Aldh1a7 – Aldehyde dehydrogenase, cytosolic 1 in Rattus norvegicus [P13601]

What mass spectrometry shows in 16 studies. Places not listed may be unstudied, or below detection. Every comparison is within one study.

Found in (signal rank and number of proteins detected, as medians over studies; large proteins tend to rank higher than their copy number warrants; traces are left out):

* liver	rank 860 of 3300 (5 studies, 410 to 2300)
* bone marrow mesenchymal stromal cells	rank 1800 of 7300 (1 study)
* spinal cord	rank 1800 of 4600 (2 studies, 730 to 2900)
* primary hepatocytes	rank 1400 of 2200 (1 study)
* neurointermediate lobe of pituitary	rank 2700 of 7400 (2 studies, 2500 to 3000)
* kidney	rank 2800 of 7600 (2 studies, 560 to 5100)
* INS-1E cells	rank 6700 of 10000 (1 study)

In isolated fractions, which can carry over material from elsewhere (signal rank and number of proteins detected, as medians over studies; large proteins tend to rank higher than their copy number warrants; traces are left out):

* liver, microsomes	rank 1500 of 5400 (1 study)

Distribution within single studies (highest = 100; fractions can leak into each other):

* fractions of INS-1E cells: cytoplasm 100, whole 21

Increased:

* liver of adult male Sprague-Dawley rats fed a standard diet; high-dose disulfiram vs control diet: 4.2-fold (n=8)
* rat 3D liver microtissues (spheroids of hepatocytes); 750 µM phenobarbital (72 h) vs untreated: 1.7-fold (n=4)

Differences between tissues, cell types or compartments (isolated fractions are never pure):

* Rattus norvegicus INS-1E cells; cytoplasm vs total lysate: 3.7-fold higher (n=3)